# glyceraldehyde-3-phosphate dehydrogenase, spermatogenic (GAPDHS) in Sus scrofa [ENSSSCP00000003110]

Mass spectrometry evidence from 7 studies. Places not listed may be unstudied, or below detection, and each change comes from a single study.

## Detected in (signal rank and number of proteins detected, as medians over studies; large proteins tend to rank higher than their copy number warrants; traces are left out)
* sperm [no. 15 of 1700 (1 study)]
* sperm [no. 28 of 1800 (1 study)]
* peripheral blood mononuclear cells [no. 78 of 2800 (1 study)]
* cerebral cortex [no. 170 of 4600 (1 study)]
* right ventricle [no. 740 of 5000 (1 study)]
* right atrium [no. 780 of 5200 (1 study)]
* left ventricle [no. 900 of 5000 (1 study)]
* left atrium [no. 980 of 5200 (1 study)]
* longissimus dorsi muscle [no. 2200 of 5100 (1 study)]

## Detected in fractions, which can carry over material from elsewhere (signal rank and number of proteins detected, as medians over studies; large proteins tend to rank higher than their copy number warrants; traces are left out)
* liver, cytosol [no. 140 of 1300 (1 study)]
* liver, microsomes [no. 310 of 1800 (1 study)]
* kidney, cytosol [no. 340 of 1600 (1 study)]

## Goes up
* longissimus dorsi muscle of small-body Lijiang pigs | 6 months vs 0 months old, small-body Lijiang pigs | 3.7x (n=3)